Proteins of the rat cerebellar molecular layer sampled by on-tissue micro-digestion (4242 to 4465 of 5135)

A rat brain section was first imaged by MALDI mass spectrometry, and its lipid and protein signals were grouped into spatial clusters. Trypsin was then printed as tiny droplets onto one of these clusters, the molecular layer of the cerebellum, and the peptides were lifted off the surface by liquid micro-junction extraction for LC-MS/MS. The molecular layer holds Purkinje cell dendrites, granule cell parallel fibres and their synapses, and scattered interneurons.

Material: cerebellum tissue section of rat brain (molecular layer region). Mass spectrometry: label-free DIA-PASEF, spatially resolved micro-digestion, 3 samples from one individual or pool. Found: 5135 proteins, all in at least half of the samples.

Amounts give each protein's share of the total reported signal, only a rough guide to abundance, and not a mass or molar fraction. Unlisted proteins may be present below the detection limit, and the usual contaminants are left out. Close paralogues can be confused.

| rank | gene name | protein name | share (ppm) | detected in |
| --- | --- | --- | --- | --- |
| 4242 | Cobll1 | Cordon-bleu WH2 repeat protein-like 1 | 8.6 | 3/3 |
| 4243 | Card19 | Caspase recruitment domain-containing protein 19 | 8.6 | 3/3 |
| 4244 | Sorcs3 | VPS10 domain-containing receptor SorCS3 | 8.6 | 3/3 |
| 4245 | Serpina6 | Corticosteroid-binding globulin | 8.6 | 3/3 |
| 4246 | Tnrc6b | Trinucleotide repeat containing adaptor 6B | 8.6 | 3/3 |
| 4247 | Raver1 | Ribonucleoprotein PTB-binding 1 | 8.5 | 3/3 |
| 4248 | Reep1 | Receptor expression-enhancing protein | 8.5 | 3/3 |
| 4249 | Otud7b | ubiquitinyl hydrolase 1 | 8.5 | 3/3 |
| 4250 | Lrfn1 | Leucine-rich repeat and fibronectin type III domain-containing protein 1 | 8.5 | 3/3 |
| 4251 | Rimbp2 | RIMS-binding protein 2 | 8.5 | 3/3 |
| 4252 | Pbx1 | Pre-B-cell leukemia transcription factor 1 | 8.5 | 3/3 |
| 4253 | Tnpo2 | Transportin 2 (Importin 3, karyopherin beta 2b) (Predicted) | 8.5 | 3/3 |
| 4254 | Dhx29 | ATP-dependent RNA helicase DHX29 | 8.5 | 3/3 |
| 4255 | Brcc3 | Lys-63-specific deubiquitinase BRCC36 | 8.5 | 3/3 |
| 4256 | Hrg | Histidine-rich glycoprotein | 8.5 | 3/3 |
| 4257 | Trappc4 | Trafficking protein particle complex subunit 4 | 8.5 | 3/3 |
| 4258 | Usp19 | Ubiquitin carboxyl-terminal hydrolase 19 | 8.5 | 3/3 |
| 4259 | Inip | SOSS complex subunit C | 8.4 | 3/3 |
| 4260 | Cwc15 | Spliceosome-associated protein CWC15 homolog | 8.4 | 3/3 |
| 4261 | Mical1 | [F-actin]-monooxygenase MICAL1 | 8.4 | 3/3 |
| 4262 | Usp54 | Ubiquitin carboxyl-terminal hydrolase 54 | 8.4 | 3/3 |
| 4263 | Smchd1 | Structural maintenance of chromosomes flexible hinge domain containing 1 | 8.4 | 3/3 |
| 4264 | Bag4 | BAG family molecular chaperone regulator 4 | 8.4 | 3/3 |
| 4265 | Trhde | Thyrotropin-releasing hormone-degrading ectoenzyme | 8.4 | 3/3 |
| 4266 | Itsn2 | Intersectin 2 | 8.4 | 3/3 |
| 4267 | Ogfrl1 | Opioid growth factor receptor-like protein 1 | 8.4 | 3/3 |
| 4268 | Fbxo42 | F-box protein 42 | 8.4 | 3/3 |
| 4269 | Steap2 | STEAP2 metalloreductase | 8.3 | 3/3 |
| 4270 | Psmd10 | 26S proteasome non-ATPase regulatory subunit 10 | 8.3 | 3/3 |
| 4271 | Kank2 | KN motif and ankyrin repeat domain-containing protein 2 | 8.3 | 3/3 |
| 4272 | Tsen34 | tRNA-splicing endonuclease subunit Sen34 | 8.3 | 3/3 |
| 4273 | Cic | Protein capicua homolog | 8.3 | 3/3 |
| 4274 | Smpx | Small muscular protein | 8.3 | 3/3 |
| 4275 | Hbq1b | Globin d1 | 8.3 | 3/3 |
| 4276 | Slc4a7 | Sodium bicarbonate cotransporter 3 | 8.3 | 3/3 |
| 4277 | Aasdhppt | L-aminoadipate-semialdehyde dehydrogenase-phosphopantetheinyl transferase | 8.3 | 3/3 |
| 4278 | Rbfox1 | RNA binding protein fox-1 homolog 1 | 8.3 | 3/3 |
| 4279 | Ces1c | Carboxylesterase 1C | 8.3 | 3/3 |
| 4280 | Akap9 | A-kinase anchoring protein 9 | 8.2 | 3/3 |
| 4281 | Rab6b | Ras-related protein Rab-6B | 8.2 | 3/3 |
| 4282 | Ube2j1 | Ubiquitin-conjugating enzyme E2, J1 | 8.2 | 3/3 |
| 4283 | Kng1 | Kininogen-1 | 8.2 | 3/3 |
| 4284 | Rsl1d1 | Ribosomal L1 domain-containing protein 1 | 8.2 | 3/3 |
| 4285 | Rpap1 | RNA polymerase II-associated protein 1 | 8.2 | 3/3 |
| 4286 | Stau2 | Double-stranded RNA-binding protein Staufen homolog 2 | 8.2 | 3/3 |
| 4287 | Ppp4c | Serine/threonine-protein phosphatase 4 catalytic subunit | 8.2 | 3/3 |
| 4288 | Lama4 | Laminin subunit alpha-4 | 8.2 | 3/3 |
| 4289 | Lrrc4b | Leucine-rich repeat-containing protein 4B | 8.2 | 3/3 |
| 4290 | Tubal3 | Tubulin alpha chain | 8.2 | 3/3 |
| 4291 | Arhgap10 | Rho GTPase-activating protein 10 | 8.2 | 3/3 |
| 4292 | Elac2 | Zinc phosphodiesterase ELAC protein 2 | 8.2 | 3/3 |
| 4293 | Mrps21 | Mitochondrial ribosomal protein S21 | 8.1 | 3/3 |
| 4294 | Reps2 | RALBP1 associated Eps domain containing 2 | 8.1 | 3/3 |
| 4295 | Dennd5b | DENN domain containing 5B | 8.1 | 3/3 |
| 4296 | Rps21 | Small ribosomal subunit protein eS21 | 8.1 | 3/3 |
| 4297 | Anapc1 | Anaphase-promoting complex subunit 1 | 8.1 | 3/3 |
| 4298 | Apex1 | DNA repair nuclease/redox regulator APEX1 | 8.1 | 3/3 |
| 4299 | Tpmt | Thiopurine S-methyltransferase | 8.1 | 3/3 |
| 4300 | Polr2d | RNA polymerase II subunit D | 8.1 | 3/3 |
| 4301 | Inmt | Similar to indolethylamine N-methyltransferase, isoform CRA_a | 8.1 | 2/3 |
| 4302 | Fkbp10 | peptidylprolyl isomerase | 8 | 3/3 |
| 4303 | Rfx5 | Regulatory factor X, 5 (Influences HLA class II expression) (Predicted) | 8 | 3/3 |
| 4304 | Htra1 | Serine protease HTRA1 | 8 | 3/3 |
| 4305 | Ptprj |  | 8 | 3/3 |
| 4306 | Cybc1 | Cytochrome b-245 chaperone 1 | 8 | 3/3 |
| 4307 | Map3k10 | Mitogen-activated protein kinase kinase kinase 10 | 8 | 3/3 |
| 4308 | Jpt2 | Jupiter microtubule associated homolog 2 | 8 | 3/3 |
| 4309 | Abi3bp | ABI family member 3 binding protein | 8 | 3/3 |
| 4310 | Bmpr2 | receptor protein serine/threonine kinase | 8 | 3/3 |
| 4311 | Smad1 | Mothers against decapentaplegic homolog 1 | 8 | 3/3 |
| 4312 | Dhrs4 | Dehydrogenase/reductase SDR family member 4 | 8 | 3/3 |
| 4313 | Guf1 | GTP binding elongation factor GUF1 | 8 | 3/3 |
| 4314 | Anpep | Aminopeptidase N | 8 | 3/3 |
| 4315 | Coq7 | NADPH-dependent 3-demethoxyubiquinone 3-hydroxylase, mitochondrial | 8 | 3/3 |
| 4316 | Vwf | von Willebrand factor | 8 | 3/3 |
| 4317 | Exoc6 | Exocyst complex component 6 | 8 | 3/3 |
| 4318 | Commd1 |  | 8 | 3/3 |
| 4319 | Depdc5 | DEP domain containing 5, GATOR1 subcomplex subunit | 7.9 | 3/3 |
| 4320 | Cpeb4 | Cytoplasmic polyadenylation element binding protein 4 | 7.9 | 3/3 |
| 4321 | Cert1 | Ceramide transfer protein | 7.9 | 3/3 |
| 4322 | Dusp15 | Dual specificity protein phosphatase 15 | 7.9 | 2/3 |
| 4323 | Scaf4 | SR-related and CTD-associated factor 4 | 7.9 | 3/3 |
| 4324 | Mrps35 | Mitochondrial ribosomal protein S35 (Predicted) | 7.9 | 3/3 |
| 4325 | Ptprg | protein-tyrosine-phosphatase | 7.9 | 3/3 |
| 4326 | Gigyf1 | PERQ amino acid rich, with GYF domain 1 (Predicted) | 7.9 | 3/3 |
| 4327 | Phka2 | Phosphorylase b kinase regulatory subunit | 7.9 | 3/3 |
| 4328 | Kank4 | KN motif and ankyrin repeat domains 4 | 7.9 | 3/3 |
| 4329 | Ifi35 | Interferon-induced protein 35 | 7.9 | 3/3 |
| 4330 | Ttc19 | Tetratricopeptide repeat protein 19, mitochondrial | 7.9 | 3/3 |
| 4331 | Afm | Afamin | 7.9 | 3/3 |
| 4332 | Pcm1 | Pericentriolar material 1 | 7.9 | 3/3 |
| 4333 | Eif2ak2 | Interferon-induced, double-stranded RNA-activated protein kinase | 7.8 | 3/3 |
| 4334 | Nudcd1 | NudC domain-containing protein 1 | 7.8 | 3/3 |
| 4335 | Atxn3 | Ataxin-3 | 7.8 | 3/3 |
| 4336 | Slc12a4 | Solute carrier family 12 member 4 | 7.8 | 3/3 |
| 4337 | Borcs6 | BLOC-1-related complex subunit 6 | 7.8 | 3/3 |
| 4338 | Dnajc9 | DnaJ heat shock protein family (Hsp40) member C9 | 7.8 | 3/3 |
| 4339 | Tex2 | Testis expressed gene 2 | 7.8 | 3/3 |
| 4340 | Ldlrap1 | Low density lipoprotein receptor adapter protein 1 | 7.8 | 3/3 |
| 4341 | Sun2 | Sad1 and UNC84 domain containing 2 | 7.8 | 3/3 |
| 4342 | Washc3 | WASH complex subunit 3 | 7.7 | 3/3 |
| 4343 | Gprasp1 | G-protein coupled receptor-associated sorting protein 1 | 7.7 | 3/3 |
| 4344 | Abcg1 | ATP binding cassette subfamily G member 1 | 7.7 | 3/3 |
| 4345 | Rpl18 | Large ribosomal subunit protein eL18 | 7.7 | 3/3 |
| 4346 | Gab2 | GRB2-associated-binding protein 2 | 7.7 | 3/3 |
| 4347 | Oxa1l | RCG23545, isoform CRA_c | 7.7 | 3/3 |
| 4348 | Xrn1 | 5'-3' exoribonuclease 1 | 7.7 | 3/3 |
| 4349 | Rpl18a | Large ribosomal subunit protein eL20 | 7.7 | 3/3 |
| 4350 | Pcp4l1 | Purkinje cell protein 4-like 1 | 7.7 | 3/3 |
| 4351 | Wdr54 | WD repeat domain 54 | 7.6 | 3/3 |
| 4352 | rCG_46902 | Nucleoporin SEH1 | 7.6 | 3/3 |
| 4353 | Cers2 | Longevity assurance homolog 2 (S. cerevisiae) | 7.6 | 2/3 |
| 4354 | Pak3 | Serine/threonine-protein kinase PAK 3 | 7.6 | 2/3 |
| 4355 | Nup62 | Nuclear pore glycoprotein p62 | 7.6 | 3/3 |
| 4356 | Srgap1 | SLIT-ROBO Rho GTPase activating protein 1 | 7.6 | 3/3 |
| 4357 | Akr1c15 | Aldo-keto reductase family 1 member C15 | 7.6 | 3/3 |
| 4358 | Spg21 | Maspardin | 7.6 | 3/3 |
| 4359 | Ncbp3 | Nuclear cap-binding protein subunit 3 | 7.6 | 3/3 |
| 4360 | Maged2 | Melanoma-associated antigen D1 | 7.6 | 3/3 |
| 4361 | Dock5 | Dedicator of cytokinesis 5 | 7.6 | 3/3 |
| 4362 | Cavin3 | Caveolae-associated protein 3 | 7.6 | 3/3 |
| 4363 | Mief1 | Mitochondrial dynamics protein MID51 | 7.6 | 3/3 |
| 4364 | Fig4 | FIG4 phosphoinositide 5-phosphatase | 7.6 | 3/3 |
| 4365 | Hook1 | Hook microtubule-tethering protein 1 | 7.6 | 3/3 |
| 4366 | Ccdc50 | Coiled-coil domain-containing protein 50 | 7.6 | 3/3 |
| 4367 | Rab3ip | Rab-3A-interacting protein | 7.6 | 3/3 |
| 4368 | Naxd | ATP-dependent (S)-NAD(P)H-hydrate dehydratase | 7.6 | 3/3 |
| 4369 | Cog5 | Conserved oligomeric Golgi complex subunit 5 | 7.6 | 3/3 |
| 4370 | Pald1 | Paladin | 7.6 | 3/3 |
| 4371 | Prickle2 |  | 7.6 | 3/3 |
| 4372 | Dbndd1 | Dysbindin domain-containing protein 1 | 7.5 | 3/3 |
| 4373 | Snx16 | Sorting nexin-16 | 7.5 | 3/3 |
| 4374 | Nup205 | Nucleoporin 205 | 7.5 | 2/3 |
| 4375 | Gabpa | GA-binding protein alpha chain | 7.5 | 3/3 |
| 4376 | Prkcz | Protein kinase C zeta type | 7.5 | 3/3 |
| 4377 | Mre11 | Double-strand break repair protein MRE11 | 7.5 | 3/3 |
| 4378 | Golgb1 | Golgin B1 | 7.5 | 3/3 |
| 4379 | Smarcd1 | SWI/SNF related, matrix associated, actin dependent regulator of chromatin, subfamily d, member 1 (Predicted) | 7.5 | 3/3 |
| 4380 | Odr4 | Protein odr-4 homolog | 7.5 | 3/3 |
| 4381 | Rab11fip1 | Rab11 family-interacting protein 1 | 7.5 | 3/3 |
| 4382 | Arhgef40 | Rho guanine nucleotide exchange factor 40 | 7.5 | 3/3 |
| 4383 | Cgnl1 | Cingulin-like 1 | 7.5 | 3/3 |
| 4384 | Polr2h | DNA-directed RNA polymerases I, II, and III subunit RPABC3 | 7.5 | 3/3 |
| 4385 | Ctsh | Pro-cathepsin H | 7.5 | 3/3 |
| 4386 | Dock3 | Dedicator of cyto-kinesis 3 | 7.5 | 3/3 |
| 4387 | Kdsr | 3-ketodihydrosphingosine reductase | 7.5 | 3/3 |
| 4388 | Nsun2 | tRNA (cytosine(34)-C(5))-methyltransferase | 7.5 | 3/3 |
| 4389 | Ankib1 | Ankyrin repeat and IBR domain-containing protein 1 | 7.5 | 3/3 |
| 4390 | Nufip2 | Nuclear FMR1 interacting protein 2 | 7.4 | 3/3 |
| 4391 | Golm2 | Protein GOLM2 | 7.4 | 3/3 |
| 4392 | rCG_38713 | RCG38713, isoform CRA_f | 7.4 | 3/3 |
| 4393 | Cacnb1 | Voltage-dependent L-type calcium channel subunit beta-1 | 7.4 | 3/3 |
| 4394 | Pja1 | RING-type E3 ubiquitin transferase | 7.4 | 3/3 |
| 4395 | Ache | Acetylcholinesterase | 7.4 | 2/3 |
| 4396 | Jakmip2 | Janus kinase and microtubule interacting protein 2 | 7.4 | 3/3 |
| 4397 | Tspan9 | Tetraspanin-9 | 7.4 | 3/3 |
| 4398 | Zc3h11a | Zinc-finger CCCH domain-containing protein | 7.4 | 3/3 |
| 4399 | Speg | Striated muscle-specific serine/threonine-protein kinase | 7.3 | 3/3 |
| 4400 | Hdac5 | Histone deacetylase | 7.3 | 3/3 |
| 4401 | Prkaa2 | 5'-AMP-activated protein kinase catalytic subunit alpha-2 | 7.3 | 3/3 |
| 4402 | Pcdhgc3 | Protocadherin gamma-C3 | 7.3 | 3/3 |
| 4403 | Setd1a | [histone H3]-lysine(4) N-methyltransferase | 7.3 | 3/3 |
| 4404 | Caap1 | Similar to RIKEN cDNA 5830433M19, isoform CRA_a | 7.3 | 3/3 |
| 4405 | Spred2 | Sprouty-related, EVH1 domain-containing protein 2 | 7.3 | 2/3 |
| 4406 | Sipa1l1 | Signal-induced proliferation-associated 1-like protein 1 | 7.3 | 3/3 |
| 4407 | Tcf25 | Ribosome quality control complex subunit TCF25 | 7.3 | 3/3 |
| 4408 | Abl1 | non-specific protein-tyrosine kinase | 7.3 | 3/3 |
| 4409 | Clcn3 | H(+)/Cl(-) exchange transporter 3 | 7.3 | 3/3 |
| 4410 | Adpgk | ADP-dependent glucokinase | 7.3 | 3/3 |
| 4411 | Prkcq | Protein kinase C theta type | 7.3 | 3/3 |
| 4412 | Cntn4 | Contactin-4 | 7.3 | 3/3 |
| 4413 | Tfcp2 | Transcription factor CP2 | 7.2 | 3/3 |
| 4414 | Fads2 | Acyl-CoA 6-desaturase | 7.2 | 3/3 |
| 4415 | Lyst | Lysosomal trafficking regulator | 7.2 | 3/3 |
| 4416 | Dnajb14 | DnaJ homolog subfamily B member 14 | 7.2 | 3/3 |
| 4417 | Cacna1c | Voltage-dependent L-type calcium channel subunit alpha-1C | 7.2 | 2/3 |
| 4418 | Abl2 | Tyrosine-protein kinase | 7.2 | 3/3 |
| 4419 | Anxa1 | Annexin A1 | 7.2 | 3/3 |
| 4420 | Znf830 | Zinc finger protein 830 | 7.2 | 3/3 |
| 4421 | Hddc2 | 5'-deoxynucleotidase HDDC2 | 7.2 | 3/3 |
| 4422 | Pum1 | Pumilio homolog 1 | 7.2 | 3/3 |
| 4423 | Ddrgk1 | DDRGK domain-containing protein 1 | 7.2 | 3/3 |
| 4424 | Slc12a6 | Solute carrier family 12, member 6 | 7.2 | 3/3 |
| 4425 | Ubxn4 | UBX domain-containing protein 4 | 7.2 | 3/3 |
| 4426 | Col6a2 | Collagen alpha-2(VI) chain | 7.2 | 3/3 |
| 4427 | Pdcl3 | Phosducin-like protein 3 | 7.1 | 3/3 |
| 4428 | Fkbp5 |  | 7.1 | 2/3 |
| 4429 | Mab21l1 | Putative nucleotidyltransferase MAB21L1 | 7.1 | 3/3 |
| 4430 | Snx7 | Sorting nexin 7 | 7.1 | 3/3 |
| 4431 | Tsr2 | Pre-rRNA-processing protein TSR2 homolog | 7.1 | 3/3 |
| 4432 | Ddx18 | ATP-dependent RNA helicase | 7.1 | 3/3 |
| 4433 | Bcap29 | B-cell receptor-associated protein | 7.1 | 3/3 |
| 4434 | F2 | Prothrombin | 7.1 | 3/3 |
| 4435 | Bcl2l1 | Bcl-2-like protein 1 | 7.1 | 3/3 |
| 4436 | Kiaa1549 | KIAA1549 homolog | 7.1 | 3/3 |
| 4437 | Wdr81 | WD repeat-containing protein 81 | 7.1 | 3/3 |
| 4438 | Mrpl55 | Mitochondrial ribosomal protein L55 (Predicted), isoform CRA_a | 7.1 | 3/3 |
| 4439 | Tbc1d9 | TBC1 domain family member 9 | 7.1 | 3/3 |
| 4440 | Cpeb2 | Cytoplasmic polyadenylation element binding protein 2 | 7 | 3/3 |
| 4441 | Serpini1 | Neuroserpin | 7 | 3/3 |
| 4442 | Stambp | STAM-binding protein | 7 | 3/3 |
| 4443 | Unc45a | Protein unc-45 homolog A | 7 | 3/3 |
| 4444 | Mrpl27 | Large ribosomal subunit protein bL27m | 7 | 3/3 |
| 4445 | Tbc1d13 | TBC1 domain family member 13 | 7 | 3/3 |
| 4446 | Ubl7 |  | 7 | 3/3 |
| 4447 | Cacnb2 | Voltage-dependent L-type calcium channel subunit beta-2 | 7 | 3/3 |
| 4448 | Ints3 | Integrator complex subunit 3 | 7 | 3/3 |
| 4449 | Rhoa | Transforming protein RhoA | 7 | 3/3 |
| 4450 | C1qc | Complement C1q subcomponent subunit C | 7 | 3/3 |
| 4451 | Lss | Lanosterol synthase | 7 | 3/3 |
| 4452 | Rbm15b | Putative RNA-binding protein 15B | 7 | 3/3 |
| 4453 | Cxadr | Coxsackievirus and adenovirus receptor homolog | 7 | 3/3 |
| 4454 | Dnajb12 | RCG22093, isoform CRA_a | 7 | 3/3 |
| 4455 | Cmtr1 | Cap-specific mRNA (nucleoside-2'-O-)-methyltransferase 1 | 7 | 3/3 |
| 4456 | Atpaf2 | ATP synthase mitochondrial F1 complex assembly factor 2 | 7 | 3/3 |
| 4457 | Irs1 | Insulin receptor substrate 1 | 7 | 3/3 |
| 4458 | Nasp | Nuclear autoantigenic sperm protein | 6.9 | 3/3 |
| 4459 | Tsc22d2 | TSC22 domain family, member 2 | 6.9 | 3/3 |
| 4460 | Hecw1 | HECT-type E3 ubiquitin transferase | 6.9 | 3/3 |
| 4461 | Hspbp1 | Hsp70-binding protein 1 | 6.9 | 3/3 |
| 4462 | Rad50 | DNA repair protein RAD50 | 6.9 | 3/3 |
| 4463 | Gas2l1 | Growth arrest-specific 2 like 1 (Predicted), isoform CRA_b | 6.9 | 3/3 |
| 4464 | Ptpdc1 | Protein tyrosine phosphatase domain-containing protein 1 | 6.9 | 3/3 |
| 4465 | Smyd5 | Protein-lysine N-trimethyltransferase SMYD5 | 6.9 | 3/3 |